Title: Vitis vinifera Pectinesterase (VIT_11s0016g00290) [F6HGZ1]

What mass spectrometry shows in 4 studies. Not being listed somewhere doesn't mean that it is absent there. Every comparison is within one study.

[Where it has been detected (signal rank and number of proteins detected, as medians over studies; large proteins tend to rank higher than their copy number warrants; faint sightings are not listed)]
leaf petiole	rank 420 of 3900 (1 study)
leaf petiole (Vitis vinifera with Grapevine red blotch virus)	rank 680 of 4000 (1 study)
berry skin (Vitis vinifera with Vitis labrusca)	rank 410 of 820 (1 study)
leaf	rank 790 of 2300 (1 study)
young leaf (Vitis vinifera with Grapevine red blotch virus)	rank 830 of 2400 (1 study)
young leaf	rank 860 of 2400 (1 study)
leaf (Vitis vinifera with Grapevine red blotch virus)	rank 950 of 2400 (1 study)
berry mesocarp	rank 780 of 1400 (1 study)
berry skin	rank 700 of 1000 (1 study)

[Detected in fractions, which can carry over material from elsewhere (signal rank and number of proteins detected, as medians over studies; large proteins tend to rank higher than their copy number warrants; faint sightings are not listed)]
leaf, apoplastic fluid	rank 21 of 280 (1 study)

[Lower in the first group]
veraison vs pre-veraison — berry mesocarp of Niagara Rosada grapevine — 4× (n=3)
post-veraison vs pre-veraison — berry mesocarp of Niagara Rosada grapevine — 5.3× (n=3)